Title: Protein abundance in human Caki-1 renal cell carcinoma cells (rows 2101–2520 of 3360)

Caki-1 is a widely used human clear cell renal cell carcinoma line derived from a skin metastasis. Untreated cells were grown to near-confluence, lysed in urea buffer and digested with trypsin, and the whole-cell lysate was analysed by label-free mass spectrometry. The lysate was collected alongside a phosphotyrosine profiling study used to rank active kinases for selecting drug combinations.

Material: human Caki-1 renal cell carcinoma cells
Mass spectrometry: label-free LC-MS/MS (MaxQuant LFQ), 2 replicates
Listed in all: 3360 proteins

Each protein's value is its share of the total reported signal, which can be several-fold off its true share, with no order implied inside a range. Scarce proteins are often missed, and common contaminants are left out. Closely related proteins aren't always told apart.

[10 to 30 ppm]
AAGAB (Alpha- and gamma-adaptin-binding protein p34) [Q6PD74]
ABCD3 (ATP-binding cassette sub-family D member 3) [P28288]
ACAA1 (3-ketoacyl-CoA thiolase, peroxisomal) [P09110]
ACOT1/ACOT2 (Acyl-coenzyme A thioesterase 1) [Q86TX2]
ACTR1B (Beta-centractin) [P42025]
ACY1 (Aminoacylase-1) [Q03154]
ADAM10 (Disintegrin and metalloproteinase domain-containing protein 10) [O14672]
AGRN (Agrin) [O00468]
AK3 (GTP:AMP phosphotransferase AK3, mitochondrial) [Q9UIJ7]
AKAP13 (A-kinase anchor protein 13) [Q12802]
AKAP8 (A-kinase anchor protein 8) [O43823]
AKT1S1 (Proline-rich AKT1 substrate 1) [Q96B36]
ALDH16A1 (Aldehyde dehydrogenase family 16 member A1) [Q8IZ83]
ALDH1B1 (Aldehyde dehydrogenase X, mitochondrial) [P30837]
ALDH2 (Aldehyde dehydrogenase, mitochondrial) [P05091]
ALDOC (Fructose-bisphosphate aldolase C) [P09972]
ANKFY1 (Rabankyrin-5) [Q9P2R3]
AP2S1 (AP-2 complex subunit sigma) [P53680]
AP3S1 (AP-3 complex subunit sigma-1) [Q92572]
APIP (Methylthioribulose-1-phosphate dehydratase) [Q96GX9]
APOL2 (Apolipoprotein L2) [Q9BQE5]
ARFGAP2 (ADP-ribosylation factor GTPase-activating protein 2) [Q8N6H7]
ARFGAP3 (ADP-ribosylation factor GTPase-activating protein 3) [Q9NP61]
ARHGAP18 (Rho GTPase-activating protein 18) [Q8N392]
ARHGAP35 (Rho GTPase-activating protein 35) [Q9NRY4]
ARHGEF2 (Rho guanine nucleotide exchange factor 2) [Q92974]
ARHGEF7 (Rho guanine nucleotide exchange factor 7) [Q14155]
ARIH1 (E3 ubiquitin-protein ligase ARIH1) [Q9Y4X5]
ARL2 (ADP-ribosylation factor-like protein 2) [P36404]
ARL2BP (ADP-ribosylation factor-like protein 2-binding protein) [Q9Y2Y0]
ARMC6 (Armadillo repeat-containing protein 6) [Q6NXE6]
ARRB1 (Beta-arrestin-1) [P49407]
ASPSCR1 (Tether containing UBX domain for GLUT4) [Q9BZE9]
ATAD1 (Outer mitochondrial transmembrane helix translocase) [Q8NBU5]
ATP6V1H (V-type proton ATPase subunit H) [Q9UI12]
ATXN2 (Ataxin-2) [Q99700]
BABAM1 (BRISC and BRCA1-A complex member 1) [Q9NWV8]
BAIAP2 (BAR/IMD domain-containing adapter protein 2) [Q9UQB8]
BCAP29 (B-cell receptor-associated protein 29) [Q9UHQ4]
BICC1 (Protein bicaudal C homolog 1) [Q9H694]
BLOC1S2 (Biogenesis of lysosome-related organelles complex 1 subunit 2) [Q6QNY1]
BMI1 (Polycomb complex protein BMI-1) [P35226]
BPNT2 (Golgi-resident adenosine 3',5'-bisphosphate 3'-phosphatase) [Q9NX62]
BRAT1 (Integrator complex assembly factor BRAT1) [Q6PJG6]
BRCC3 (Lys-63-specific deubiquitinase BRCC36) [P46736]
C12orf57 (Protein C10) [Q99622]
CA2 (Carbonic anhydrase 2) [P00918]
CAMK2G (Calcium/calmodulin-dependent protein kinase type II subunit gamma) [Q13555]
CARMIL1 (F-actin-uncapping protein LRRC16A) [Q5VZK9]
CBR1 (Carbonyl reductase [NADPH] 1) [P16152]
CBS (Cystathionine beta-synthase) [P35520]
CCNT1 (Cyclin-T1) [O60563]
CD276 (CD276 antigen) [Q5ZPR3]
CD46 (Membrane cofactor protein) [P15529]
CD81 (CD81 antigen) [P60033]
CDC73 (Parafibromin) [Q6P1J9]
CDK11A/CDK11B (Cyclin-dependent kinase 11A) [Q9UQ88]
CDK5 (Cyclin-dependent kinase 5) [Q00535]
CDK5RAP3 (CDK5 regulatory subunit-associated protein 3) [Q96JB5]
CDK6 (Cyclin-dependent kinase 6) [Q00534]
CDK9 (Cyclin-dependent kinase 9) [P50750]
CDKN2AIP (CDKN2A-interacting protein) [Q9NXV6]
CEMIP2 (Cell surface hyaluronidase CEMIP2) [Q9UHN6]
CERS2 (Ceramide synthase 2) [Q96G23]
CETN2/CETN1 (Centrin-2) [P41208]
CHLSN (Protein cholesin) [Q9BRJ6]
CHP1 (Calcineurin B homologous protein 1) [Q99653]
CIP2A (Protein CIP2A) [Q8TCG1]
CISD1 (CDGSH iron-sulfur domain-containing protein 1) [Q9NZ45]
CISD2 (CDGSH iron-sulfur domain-containing protein 2) [Q8N5K1]
CLASP1 (CLIP-associating protein 1) [Q7Z460]
CLEC16A (Protein CLEC16A) [Q2KHT3]
CLPTM1L (Lipid scramblase CLPTM1L) [Q96KA5]
CMBL (Carboxymethylenebutenolidase homolog) [Q96DG6]
CMC2 (COX assembly mitochondrial protein 2 homolog) [Q9NRP2]
CNOT2 (CCR4-NOT transcription complex subunit 2) [Q9NZN8]
CNOT9 (CCR4-NOT transcription complex subunit 9) [Q92600]
COA4 (Cytochrome c oxidase assembly factor 4 homolog, mitochondrial) [Q9NYJ1]
COL4A1/COL4A5 (Collagen alpha-1(IV) chain) [P02462]
COL4A2 (Collagen alpha-2(IV) chain) [P08572]
COMMD8 (COMM domain-containing protein 8) [Q9NX08]
COPS8 (COP9 signalosome complex subunit 8) [Q99627]
COX20 (Cytochrome c oxidase assembly protein COX20, mitochondrial) [Q5RI15]
CPD (Carboxypeptidase D) [O75976]
CPOX (Oxygen-dependent coproporphyrinogen-III oxidase, mitochondrial) [P36551]
CPSF1 (Cleavage and polyadenylation specificity factor subunit 1) [Q10570]
CRIM1 (Cysteine-rich motor neuron 1 protein) [Q9NZV1]
CRIP2 (Cysteine-rich protein 2) [P52943]
CSK/MATK (Tyrosine-protein kinase CSK) [P41240]
CSRP2 (Cysteine and glycine-rich protein 2) [Q16527]
CSTF3 (Cleavage stimulation factor subunit 3) [Q12996]
CTSL (Procathepsin L) [P07711]
CUL4A (Cullin-4A) [Q13619]
CUTA (Protein CutA) [O60888]
DAD1 (Dolichyl-diphosphooligosaccharide--protein glycosyltransferase subunit DAD1) [P61803]
DAP3 (Small ribosomal subunit protein mS29) [P51398]
DCPS (m7GpppX diphosphatase) [Q96C86]
DCUN1D1 (DCN1-like protein 1) [Q96GG9]
DCUN1D5 (DCN1-like protein 5) [Q9BTE7]
DDA1 (DET1- and DDB1-associated protein 1) [Q9BW61]
DDX10 (Probable ATP-dependent RNA helicase DDX10) [Q13206]
DDX50 (ATP-dependent RNA helicase DDX50) [Q9BQ39]
DDX52 (Probable ATP-dependent RNA helicase DDX52) [Q9Y2R4]
DERA (Deoxyribose-phosphate aldolase) [Q9Y315]
DERL1 (Derlin-1) [Q9BUN8]
DHX36 (ATP-dependent DNA/RNA helicase DHX36) [Q9H2U1]
DHX38 (Pre-mRNA-splicing factor ATP-dependent RNA helicase PRP16) [Q92620]
DNAAF10 (Dynein axonemal assembly factor 10) [Q96MX6]
DNAJA3 (DnaJ homolog subfamily A member 3, mitochondrial) [Q96EY1]
DNAJB12 (DnaJ homolog subfamily B member 12) [Q9NXW2]
DNAJC10 (DnaJ homolog subfamily C member 10) [Q8IXB1]
DNAJC13 (DnaJ homolog subfamily C member 13) [O75165]
DNPH1 (5-hydroxymethyl-dUMP N-hydrolase) [O43598]
DRG2 (Developmentally-regulated GTP-binding protein 2) [P55039]
DTD1 (D-aminoacyl-tRNA deacylase 1) [Q8TEA8]
ECE1 (Endothelin-converting enzyme 1) [P42892]
EHBP1L1 (EH domain-binding protein 1-like protein 1) [Q8N3D4]
EHHADH (Peroxisomal bifunctional enzyme) [Q08426]
EIF1AD (Probable RNA-binding protein EIF1AD) [Q8N9N8]
EIF2B4 (Translation initiation factor eIF2B subunit delta) [Q9UI10]
EIF2D (Eukaryotic translation initiation factor 2D) [P41214]
EIF4E2 (Eukaryotic translation initiation factor 4E type 2) [O60573]
EIPR1 (EARP and GARP complex-interacting protein 1) [Q53HC9]
ELOVL1 (Very long chain fatty acid elongase 1) [Q9BW60]
ELP2 (Elongator complex protein 2) [Q6IA86]
EMC4 (ER membrane protein complex subunit 4) [Q5J8M3]
EPN1/EPN3 (Epsin-1) [Q9Y6I3]
EPS15L1 (Epidermal growth factor receptor substrate 15-like 1) [Q9UBC2]
ERCC6L (DNA excision repair protein ERCC-6-like) [Q2NKX8]
ERGIC1 (Endoplasmic reticulum-Golgi intermediate compartment protein 1) [Q969X5]
ETFA (Electron transfer flavoprotein subunit alpha, mitochondrial) [P13804]
ETHE1 (Persulfide dioxygenase ETHE1, mitochondrial) [O95571]
EXOC4 (Exocyst complex component 4) [Q96A65]
EXOSC10 (Exosome complex component 10) [Q01780]
EXOSC2 (Exosome complex component RRP4) [Q13868]
EXOSC3 (Exosome complex component RRP40) [Q9NQT5]
EXOSC5 (Exosome complex component RRP46) [Q9NQT4]
EXOSC8 (Exosome complex component RRP43) [Q96B26]
EXOSC9 (Exosome complex component RRP45) [Q06265]
FAF1 (FAS-associated factor 1) [Q9UNN5]
FAHD1 (Oxaloacetate tautomerase FAHD1, mitochondrial) [Q6P587]
FAHD2A/FAHD2B (Oxaloacetate tautomerase FAHD2A, mitochondrial) [Q96GK7]
FASTKD2 (FAST kinase domain-containing protein 2, mitochondrial) [Q9NYY8]
FBXO22 (F-box only protein 22) [Q8NEZ5]
FGF2 (Fibroblast growth factor 2) [P09038]
FKBP15 (FK506-binding protein 15) [Q5T1M5]
FKBP2 (Peptidyl-prolyl cis-trans isomerase FKBP2) [P26885]
FKBP8 (Peptidyl-prolyl cis-trans isomerase FKBP8) [Q14318]
FMR1 (Fragile X messenger ribonucleoprotein 1) [Q06787]
FNDC3B (Fibronectin type III domain-containing protein 3B) [Q53EP0]
FNTA (Protein farnesyltransferase/geranylgeranyltransferase type-1 subunit alpha) [P49354]
GAK (Cyclin-G-associated kinase) [O14976]
GATD1 (Glutamine amidotransferase-like class 1 domain-containing protein 1) [Q8NB37]
GBA1 (Lysosomal acid glucosylceramidase) [P04062]
GINS4 (DNA replication complex GINS protein SLD5) [Q9BRT9]
GLB1 (Beta-galactosidase) [P16278]
GLRX5 (Glutaredoxin-related protein 5, mitochondrial) [Q86SX6]
GLYR1 (Cytokine-like nuclear factor N-PAC) [Q49A26]
GMDS (GDP-mannose 4,6 dehydratase) [O60547]
GMPPA (Mannose-1-phosphate guanylyltransferase regulatory subunit alpha) [Q96IJ6]
GMPR2 (GMP reductase 2) [Q9P2T1]
GNA11/GNAQ/GNA14 (Guanine nucleotide-binding protein subunit alpha-11) [P29992]
GNB4 (Guanine nucleotide-binding protein subunit beta-4) [Q9HAV0]
GNE (Bifunctional UDP-N-acetylglucosamine 2-epimerase/N-acetylmannosamine kinase) [Q9Y223]
GNL2 (Nucleolar GTP-binding protein 2) [Q13823]
GOLGB1 (Golgin subfamily B member 1) [Q14789]
GOSR1 (Golgi SNAP receptor complex member 1) [O95249]
GPX4 (Phospholipid hydroperoxide glutathione peroxidase GPX4) [P36969]
GSDMD (Gasdermin-D) [P57764]
GTF3C5 (General transcription factor 3C polypeptide 5) [Q9Y5Q8]
GYG1 (Glycogenin-1) [P46976]
HCCS (Holocytochrome c-type synthase) [P53701]
HIBADH (3-hydroxyisobutyrate dehydrogenase, mitochondrial) [P31937]
IDI1/IDI2 (Isopentenyl-diphosphate Delta-isomerase 1) [Q13907]
IFIT3 (Interferon-induced protein with tetratricopeptide repeats 3) [O14879]
IL18 (Interleukin-18) [Q14116]
ILVBL (2-hydroxyacyl-CoA lyase 2) [A1L0T0]
ISOC2 (Isochorismatase domain-containing protein 2) [Q96AB3]
ITGA6 (Integrin alpha-6) [P23229]
JAK1 (Tyrosine-protein kinase JAK1) [P23458]
KDM1A (Lysine-specific histone demethylase 1A) [O60341]
KDM3B (Lysine-specific demethylase 3B) [Q7LBC6]
KEAP1 (Kelch-like ECH-associated protein 1) [Q14145]
KIF2A (Kinesin-like protein KIF2A) [O00139]
KIF2C (Kinesin-like protein KIF2C) [Q99661]
KIRREL1 (Kin of IRRE-like protein 1) [Q96J84]
KLC2 (Kinesin light chain 2) [Q9H0B6]
LACTB (Serine beta-lactamase-like protein LACTB, mitochondrial) [P83111]
LAMTOR2 (Ragulator complex protein LAMTOR2) [Q9Y2Q5]
LAMTOR5 (Ragulator complex protein LAMTOR5) [O43504]
LARP4B (La-related protein 4B) [Q92615]
LDLR (Low-density lipoprotein receptor) [P01130]
LNPEP (Leucyl-cystinyl aminopeptidase) [Q9UIQ6]
LRBA (Lipopolysaccharide-responsive and beige-like anchor protein) [P50851]
LRRC40 (Leucine-rich repeat-containing protein 40) [Q9H9A6]
LSM1 (U6 snRNA-associated Sm-like protein LSm1) [O15116]
LTV1 (Protein LTV1 homolog) [Q96GA3]
LYPLA2 (Acyl-protein thioesterase 2) [O95372]
MAK16 (Protein MAK16 homolog) [Q9BXY0]
MAP1S (Microtubule-associated protein 1S) [Q66K74]
MAP2K3 (Dual specificity mitogen-activated protein kinase kinase 3) [P46734]
METTL13 (eEF1A lysine and N-terminal methyltransferase) [Q8N6R0]
MFF (Mitochondrial fission factor) [Q9GZY8]
MICAL2 ([F-actin]-monooxygenase MICAL2) [O94851]
MICOS13 (MICOS complex subunit MIC13) [Q5XKP0]
MPHOSPH10 (U3 small nucleolar ribonucleoprotein protein MPP10) [O00566]
MRPL1 (Large ribosomal subunit protein uL1m) [Q9BYD6]
MRPL11 (Large ribosomal subunit protein uL11m) [Q9Y3B7]
MRPL14 (Large ribosomal subunit protein uL14m) [Q6P1L8]
MRPL16 (Large ribosomal subunit protein uL16m) [Q9NX20]
MRPL18 (Large ribosomal subunit protein uL18m) [Q9H0U6]
MRPL23 (Large ribosomal subunit protein uL23m) [Q16540]
MRPL24 (Large ribosomal subunit protein uL24m) [Q96A35]
MRPL38 (Large ribosomal subunit protein mL38) [Q96DV4]
MRPL44 (Large ribosomal subunit protein mL44) [Q9H9J2]
MRPL47 (Large ribosomal subunit protein uL29m) [Q9HD33]
MRPL58 (Large ribosomal subunit protein mL62) [Q14197]
MRPL9 (Large ribosomal subunit protein bL9m) [Q9BYD2]
MRPS2 (Small ribosomal subunit protein uS2m) [Q9Y399]
MRPS34 (Small ribosomal subunit protein mS34) [P82930]
MTX1 (Metaxin-1) [Q13505]
MYO18A (Unconventional myosin-XVIIIa) [Q92614]
NACC1 (Nucleus accumbens-associated protein 1) [Q96RE7]
NCBP1 (Nuclear cap-binding protein subunit 1) [Q09161]
NCDN (Neurochondrin) [Q9UBB6]
NDRG3 (Protein NDRG3) [Q9UGV2]
NDUFA13 (NADH dehydrogenase [ubiquinone] 1 alpha subcomplex subunit 13) [Q9P0J0]
NDUFB4 (NADH dehydrogenase [ubiquinone] 1 beta subcomplex subunit 4) [O95168]
NDUFS8 (NADH dehydrogenase [ubiquinone] iron-sulfur protein 8, mitochondrial) [O00217]
NELFB (Negative elongation factor B) [Q8WX92]
NFKB1 (Nuclear factor NF-kappa-B p105 subunit) [P19838]
NFU1 (NFU1 iron-sulfur cluster scaffold homolog, mitochondrial) [Q9UMS0]
NGDN (Neuroguidin) [Q8NEJ9]
NLN (Neurolysin, mitochondrial) [Q9BYT8]
NME7 (Nucleoside diphosphate kinase homolog 7) [Q9Y5B8]
NMT2 (Glycylpeptide N-tetradecanoyltransferase 2) [O60551]
NOL10 (Nucleolar protein 10) [Q9BSC4]
NOTCH2 (Neurogenic locus notch homolog protein 2) [Q04721]
NR3C1 (Glucocorticoid receptor) [P04150]
NSDHL (Sterol-4-alpha-carboxylate 3-dehydrogenase, decarboxylating) [Q15738]
NT5C3A (Cytosolic 5'-nucleotidase 3A) [Q9H0P0]
NUBP1 (Cytosolic Fe-S cluster assembly factor NUBP1) [P53384]
NUBP2 (Cytosolic Fe-S cluster assembly factor NUBP2) [Q9Y5Y2]
NUDT15 (Nucleotide triphosphate diphosphatase NUDT15) [Q9NV35]
NUDT9 (ADP-ribose pyrophosphatase, mitochondrial) [Q9BW91]
NUP35 (Nucleoporin NUP35) [Q8NFH5]
NUP85 (Nuclear pore complex protein Nup85) [Q9BW27]
OCC1 (Overexpressed in colon carcinoma 1 protein) [Q8TAD7]
OPTN (Optineurin) [Q96CV9]
OSBPL11 (Oxysterol-binding protein-related protein 11) [Q9BXB4]
OXCT1 (Succinyl-CoA:3-ketoacid coenzyme A transferase 1, mitochondrial) [P55809]
PAK4/PAK5 (Serine/threonine-protein kinase PAK 4) [O96013]
PALS2 (Protein PALS2) [Q9NZW5]
PAPOLA/PAPOLB/PAPOLG (Poly(A) polymerase alpha) [P51003]
PARN (Poly(A)-specific ribonuclease PARN) [O95453]
PDE6D (Retinal rod rhodopsin-sensitive cGMP 3',5'-cyclic phosphodiesterase subunit delta) [O43924]
PDPR (Pyruvate dehydrogenase phosphatase regulatory subunit, mitochondrial) [Q8NCN5]
PDZD11 (PDZ domain-containing protein 11) [Q5EBL8]
PELO (Protein pelota homolog) [Q9BRX2]
PELP1 (Proline-, glutamic acid- and leucine-rich protein 1) [Q8IZL8]
PFKL (ATP-dependent 6-phosphofructokinase, liver type) [P17858]
PHAX (Phosphorylated adapter RNA export protein) [Q9H814]
PIP4K2A (Phosphatidylinositol 5-phosphate 4-kinase type-2 alpha) [P48426]
PLAUR (Urokinase plasminogen activator surface receptor) [Q03405]
PLCG1 (1-phosphatidylinositol 4,5-bisphosphate phosphodiesterase gamma-1) [P19174]
PLEKHA5 (Pleckstrin homology domain-containing family A member 5) [Q9HAU0]
POLD1 (DNA polymerase delta catalytic subunit) [P28340]
POLD2 (DNA polymerase delta subunit 2) [P49005]
POLDIP3 (Polymerase delta-interacting protein 3) [Q9BY77]
POLR1B (DNA-directed RNA polymerase I subunit RPA2) [Q9H9Y6]
POLR1D (DNA-directed RNA polymerases I and III subunit RPAC2) [P0DPB6]
POLR2I (DNA-directed RNA polymerase II subunit RPB9) [P36954]
PPAN (Suppressor of SWI4 1 homolog) [Q9NQ55]
PPHLN1 (Periphilin-1) [Q8NEY8]
PPM1B (Protein phosphatase 1B) [O75688]
PPP1R13L (RelA-associated inhibitor) [Q8WUF5]
PPP1R2/PPP1R2B (Protein phosphatase inhibitor 2) [P41236]
PPP1R8 (Nuclear inhibitor of protein phosphatase 1) [Q12972]
PPP4R2 (Serine/threonine-protein phosphatase 4 regulatory subunit 2) [Q9NY27]
PRIM1 (DNA primase small subunit) [P49642]
PRKAG1 (5'-AMP-activated protein kinase subunit gamma-1) [P54619]
PRKRA (Interferon-inducible double-stranded RNA-dependent protein kinase activator A) [O75569]
PRRC2A (Protein PRRC2A) [P48634]
PSMB10 (Proteasome subunit beta type-10) [P40306]
PTCD3 (Small ribosomal subunit protein mS39) [Q96EY7]
PTGES2 (Prostaglandin E synthase 2) [Q9H7Z7]
PTK2/PTK2B (Focal adhesion kinase 1) [Q05397]
PTPRF (Receptor-type tyrosine-protein phosphatase F) [P10586]
PTTG1IP (Pituitary tumor-transforming gene 1 protein-interacting protein) [P53801]
PUM1 (Pumilio homolog 1) [Q14671]
PUS1 (Pseudouridylate synthase 1 homolog) [Q9Y606]
PWP2 (Periodic tryptophan protein 2 homolog) [Q15269]
RAB11FIP5 (Rab11 family-interacting protein 5) [Q9BXF6]
RAB32 (Ras-related protein Rab-32) [Q13637]
RAB34 (Ras-related protein Rab-34) [Q9BZG1]
RAB8A (Ras-related protein Rab-8A) [P61006]
RAD21/RAD21L1 (Double-strand-break repair protein rad21 homolog) [O60216]
RAD23A (UV excision repair protein RAD23 homolog A) [P54725]
RAI14 (Ankycorbin) [Q9P0K7]
RALGPS2/RALGPS1 (Ras-specific guanine nucleotide-releasing factor RalGPS2) [Q86X27]
RAP1A (Ras-related protein Rap-1A) [P62834]
RBBP9 (Serine hydrolase RBBP9) [O75884]
RBM15 (RNA-binding protein 15) [Q96T37]
RBM19 (Probable RNA-binding protein 19) [Q9Y4C8]
RBM26 (RNA-binding protein 26) [Q5T8P6]
RCL1 (RNA 3'-terminal phosphate cyclase-like protein) [Q9Y2P8]
RER1 (Protein RER1) [O15258]
RGS10 (Regulator of G-protein signaling 10) [O43665]
RHOF (Rho-related GTP-binding protein RhoF) [Q9HBH0]
RHOT2 (Mitochondrial Rho GTPase 2) [Q8IXI1]
RIPOR1 (Rho family-interacting cell polarization regulator 1) [Q6ZS17]
RLIG1 (RNA ligase 1) [Q8N999]
RMDN1 (Regulator of microtubule dynamics protein 1) [Q96DB5]
ROR1/ROR2 (Inactive tyrosine-protein kinase transmembrane receptor ROR1) [Q01973]
RPE/RPEL1 (Ribulose-phosphate 3-epimerase) [Q96AT9]
RPIA (Ribose-5-phosphate isomerase) [P49247]
RRP7A (Ribosomal RNA-processing protein 7 homolog A) [Q9Y3A4]
SAAL1 (Protein SAAL1) [Q96ER3]
SAP30BP (SAP30-binding protein) [Q9UHR5]
SCRN2 (Secernin-2) [Q96FV2]
SCYL1 (N-terminal kinase-like protein) [Q96KG9]
SDF2 (Stromal cell-derived factor 2) [Q99470]
SDF2L1 (Stromal cell-derived factor 2-like protein 1) [Q9HCN8]
SEC24A (Protein transport protein Sec24A) [O95486]
SEC24D (Protein transport protein Sec24D) [O94855]
SEC63 (Translocation protein SEC63 homolog) [Q9UGP8]
SGPL1 (Sphingosine-1-phosphate lyase 1) [O95470]
SH3GLB1 (Endophilin-B1) [Q9Y371]
SH3PXD2B/SH3PXD2A (SH3 and PX domain-containing protein 2B) [A1X283]
SHCBP1 (SHC SH2 domain-binding protein 1) [Q8NEM2]
SIRPA/SIRPB1/SIRPG (Tyrosine-protein phosphatase non-receptor type substrate 1) [P78324]
SKIC3 (Superkiller complex protein 3) [Q6PGP7]
SLC19A1 (Reduced folate transporter) [P41440]
SLC25A10 (Mitochondrial dicarboxylate carrier) [Q9UBX3]
SLC25A4 (ADP/ATP translocase 1) [P12235]
SLC30A1 (Proton-coupled zinc antiporter SLC30A1) [Q9Y6M5]
SLC35F6 (Solute carrier family 35 member F6) [Q8N357]
SMAD3/SMAD9 (Mothers against decapentaplegic homolog 3) [P84022]
SMAP1 (Stromal membrane-associated protein 1) [Q8IYB5]
SMARCA1 (SWI/SNF-related matrix-associated actin-dependent regulator of chromatin subfamily A member 1) [P28370]
SMARCA4/SMARCA2 (SWI/SNF-related matrix-associated actin-dependent regulator of chromatin subfamily A member 4) [P51532]
SMG8 (Nonsense-mediated mRNA decay factor SMG8) [Q8ND04]
SNCA/SNCB (Alpha-synuclein) [P37840]
SNX27 (Sorting nexin-27) [Q96L92]
SPTLC1 (Serine palmitoyltransferase 1) [O15269]
SQOR (Sulfide:quinone oxidoreductase, mitochondrial) [Q9Y6N5]
SRA1 (Steroid receptor RNA activator 1) [Q9HD15]
SRP19 (Signal recognition particle 19 kDa protein) [P09132]
STAMBP (STAM-binding protein) [O95630]
STAT6 (Signal transducer and activator of transcription 6) [P42226]
STAU2 (Double-stranded RNA-binding protein Staufen homolog 2) [Q9NUL3]
STK10 (Serine/threonine-protein kinase 10) [O94804]
STK26/STK25 (Serine/threonine-protein kinase 26) [Q9P289]
STX12 (Syntaxin-12) [Q86Y82]
STX4 (Syntaxin-4) [Q12846]
STXBP2 (Syntaxin-binding protein 2) [Q15833]
SUPT4H1 (Transcription elongation factor SPT4) [P63272]
SUPT6H (Transcription elongation factor SPT6) [Q7KZ85]
SYMPK (Symplekin) [Q92797]
TCAF1 (TRPM8 channel-associated factor 1) [Q9Y4C2]
TFCP2 (Alpha-globin transcription factor CP2) [Q12800]
THOC3 (THO complex subunit 3) [Q96J01]
THOC5 (THO complex subunit 5) [Q13769]
THOC6 (THO complex subunit 6) [Q86W42]
THOC7 (THO complex subunit 7) [Q6I9Y2]
TIMM10 (Mitochondrial import inner membrane translocase subunit Tim10) [P62072]
TIMM8B (Mitochondrial import inner membrane translocase subunit Tim8 B) [Q9Y5J9]
TMED2 (Transmembrane emp24 domain-containing protein 2) [Q15363]
TOR1AIP2 (Torsin-1A-interacting protein 2) [Q8NFQ8]
TP53BP1 (TP53-binding protein 1) [Q12888]
TPMT (Thiopurine S-methyltransferase) [P51580]
TRIM47 (E3 ubiquitin-protein ligase TRIM47) [Q96LD4]
TRIP10 (Cdc42-interacting protein 4) [Q15642]
TRMT1 (tRNA (guanine(26)-N(2))-dimethyltransferase) [Q9NXH9]
TRMT1L (tRNA (guanine(27)-N(2))-dimethyltransferase) [Q7Z2T5]
TRNT1 (CCA tRNA nucleotidyltransferase 1, mitochondrial) [Q96Q11]
TSG101 (Tumor susceptibility gene 101 protein) [Q99816]
TWSG1 (Twisted gastrulation protein homolog 1) [Q9GZX9]
TXN2 (Thioredoxin, mitochondrial) [Q99757]
UBE2E2/UBE2E1 (Ubiquitin-conjugating enzyme E2 E2) [Q96LR5]
UBE2S (Ubiquitin-conjugating enzyme E2 S) [Q16763]
UBE2V2 (Ubiquitin-conjugating enzyme E2 variant 2) [Q15819]
UBE3A (Ubiquitin-protein ligase E3A) [Q05086]
UBE3C (Ubiquitin-protein ligase E3C) [Q15386]
UBL5 (Ubiquitin-like protein 5) [Q9BZL1]
UBQLN4 (Ubiquilin-4) [Q9NRR5]
UFL1 (E3 UFM1-protein ligase 1) [O94874]
UQCR10 (Cytochrome b-c1 complex subunit 9) [Q9UDW1]
UROD (Uroporphyrinogen decarboxylase) [P06132]
USP13 (Ubiquitin carboxyl-terminal hydrolase 13) [Q92995]
USP36 (Ubiquitin carboxyl-terminal hydrolase 36) [Q9P275]
UTP18 (U3 small nucleolar RNA-associated protein 18 homolog) [Q9Y5J1]
UTP20 (Small subunit processome component 20 homolog) [O75691]
UTP6 (U3 small nucleolar RNA-associated protein 6 homolog) [Q9NYH9]
VAC14 (Protein VAC14 homolog) [Q08AM6]
VCPIP1 (Deubiquitinating protein VCPIP1) [Q96JH7]
VRK1 (Serine/threonine-protein kinase VRK1) [Q99986]
WAC (WW domain-containing adapter protein with coiled-coil) [Q9BTA9]
WAPL (Wings apart-like protein homolog) [Q7Z5K2]
WASF2 (Actin-binding protein WASF2) [Q9Y6W5]
WDR11 (WD repeat-containing protein 11) [Q9BZH6]
WDR3 (WD repeat-containing protein 3) [Q9UNX4]
WDR6 (tRNA (34-2'-O)-methyltransferase regulator WDR6) [Q9NNW5]
WDR74 (WD repeat-containing protein 74) [Q6RFH5]
WTAP (Pre-mRNA-splicing regulator WTAP) [Q15007]
XPO6 (Exportin-6) [Q96QU8]
XRCC1 (DNA repair protein XRCC1) [P18887]
YY1/ZFP42 (Transcriptional repressor protein YY1) [P25490]
ZC3H11A (Zinc finger CCCH domain-containing protein 11A) [O75152]
ZC3H14 (Zinc finger CCCH domain-containing protein 14) [Q6PJT7]
ZC3H18 (Zinc finger CCCH domain-containing protein 18) [Q86VM9]
ZC3H4 (Zinc finger CCCH domain-containing protein 4) [Q9UPT8]
ZC3HC1 (Zinc finger C3HC-type protein 1) [Q86WB0]
ZCCHC8 (Zinc finger CCHC domain-containing protein 8) [Q6NZY4]
ZFAND1 (AN1-type zinc finger protein 1) [Q8TCF1]
ZNF330 (Zinc finger protein 330) [Q9Y3S2]
ZNF428 (Zinc finger protein 428) [Q96B54]
ZNF622 (Cytoplasmic 60S subunit biogenesis factor ZNF622) [Q969S3]
ZPR1 (Zinc finger protein ZPR1) [O75312]
ZW10 (Centromere/kinetochore protein zw10 homolog) [O43264]